Valinomycin and phosphatidylcholine species in the (peri)nuclear fraction of mouse NIH-3T3 fibroblasts

Valinomycin is a potassium ionophore that collapses the mitochondrial membrane potential and pushes cells toward death. NIH-3T3 fibroblasts were given 10 µM valinomycin or DMSO vehicle for 48 h. The (peri)nuclear pellet was then separated by hypotonic lysis and low-speed centrifugation, and its phosphatidylcholine species were measured by targeted LC-MS/MS.

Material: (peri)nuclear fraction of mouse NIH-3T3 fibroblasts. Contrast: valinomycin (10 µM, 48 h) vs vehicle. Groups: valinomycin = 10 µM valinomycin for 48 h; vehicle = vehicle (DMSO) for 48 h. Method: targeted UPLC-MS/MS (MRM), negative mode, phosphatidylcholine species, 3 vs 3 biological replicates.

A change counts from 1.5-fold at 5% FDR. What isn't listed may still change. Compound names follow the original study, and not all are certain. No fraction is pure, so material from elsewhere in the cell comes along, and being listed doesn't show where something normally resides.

Of 20 compounds tested, 12 were higher and 2 lower in “valinomycin” than in “vehicle”.

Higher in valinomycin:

| compound | fold | replicates agreeing |
| --- | --- | --- |
| PC 18:0_20:4 | 5.9-fold | 3/3 |
| PC 18:0_22:5 | 4.3-fold | 3/3 |
| PC 16:0_20:4 | 3.9-fold | 3/3 |
| PC 18:0_22:6 | 3.8-fold | 3/3 |
| PC 14:0_16:0 | 3.3-fold | 3/3 |
| PC 16:0_22:5 | 3.1-fold | 3/3 |
| PC 18:1_20:4 | 3-fold | 3/3 |
| PC 16:0_22:6 | 2.7-fold | 3/3 |
| PC 18:0_20:3 | 2.2-fold | 3/3 |
| PC 16:0_20:3 | 1.9-fold | 3/3 |
| PC 18:1_22:5 | 1.6-fold | 3/3 |
| PC 18:1_22:6 | 1.5-fold | 3/3 |

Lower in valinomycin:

| molecule | fold | replicates agreeing |
| --- | --- | --- |
| PC 18:1/18:1 | 2-fold | 3/3 |
| PC 16:1_18:1 | 1.5-fold | 3/3 |

Most of the largest increases are in species that pair a saturated chain (16:0 or 18:0) with a polyunsaturated one: arachidonate (20:4), docosapentaenoate (22:5) or docosahexaenoate (22:6). The two species that fall, PC 18:1/18:1 and PC 16:1_18:1, carry only monounsaturated chains. Detached cells were washed off before harvest, so the profile reflects cells that were still attached.